OGA (Protein O-GlcNAcase), Bos taurus

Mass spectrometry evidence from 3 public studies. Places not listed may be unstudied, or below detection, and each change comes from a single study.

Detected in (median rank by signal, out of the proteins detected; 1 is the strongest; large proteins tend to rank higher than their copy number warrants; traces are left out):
arcuate nucleus — no. 810 of 4300 (1 study)
submandibular gland — no. 1200 of 3100 (1 study)
kidney — no. 2800 of 5200 (1 study)